Danio rerio ARVCF delta catenin family member b (arvcfb) [A2BGY1]

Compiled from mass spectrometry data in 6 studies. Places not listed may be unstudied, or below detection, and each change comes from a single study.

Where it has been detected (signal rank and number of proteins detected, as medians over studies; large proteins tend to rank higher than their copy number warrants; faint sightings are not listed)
ventricle; no. 280 of 5000 (1 study)
atrium; no. 440 of 5300 (1 study)
heart; no. 340 of 1200 (1 study)
embryo; no. 2700 of 7700 (1 study)
larval trunk; no. 3000 of 5700 (1 study)

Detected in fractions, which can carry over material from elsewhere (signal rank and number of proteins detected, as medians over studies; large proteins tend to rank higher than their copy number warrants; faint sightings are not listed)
heart ventricle, half-decellularized extracellular matrix; no. 110 of 370 (1 study)

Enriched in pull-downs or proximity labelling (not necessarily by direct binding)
ventricles of adult zebrafish hearts; fully decellularized vs native whole ventricles: 4.9-fold (n=3)
ventricles of adult zebrafish hearts; half-decellularized vs native whole ventricles: 5.5-fold (n=3)

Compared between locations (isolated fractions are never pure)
lens of adult wild-type AB zebrafish; lens nucleus vs lens cortex: 3.9-fold higher (n=3)